== Arid3a – AT-rich interaction domain 3A in Rattus norvegicus ==

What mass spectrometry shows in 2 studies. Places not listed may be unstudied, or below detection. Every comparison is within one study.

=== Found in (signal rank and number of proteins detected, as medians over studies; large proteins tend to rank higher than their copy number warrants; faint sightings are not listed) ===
  primitive heart tube; no. 1300 of 7100 (1 study)
  heart primordium; no. 1400 of 7200 (1 study)

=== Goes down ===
  thapsigargin 200 nM (16 h) vs untreated, in rat INS-1E insulinoma cells: 1.7x (n=2)
  thapsigargin 200 nM (24 h) vs untreated, in rat INS-1E insulinoma cells: 1.7x (n=2)